# MXAN_2433, Uncharacterized protein in Myxococcus xanthus [Q1D9M0]

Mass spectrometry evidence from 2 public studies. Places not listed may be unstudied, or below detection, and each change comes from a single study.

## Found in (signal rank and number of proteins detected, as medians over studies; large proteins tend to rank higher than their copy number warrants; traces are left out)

cultured cells; #890 of 4500 (2 studies, 680 to 1100)

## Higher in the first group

ddiA deletion vs wild type — exponentially growing suspension cultures of Myxococcus xanthus DK1622 in CTT medium — 1.5x (n=4)

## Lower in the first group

mitomycin C (5 h) vs untreated — exponentially growing suspension cultures of Myxococcus xanthus DK1622 in CTT medium — 1.7x (n=4)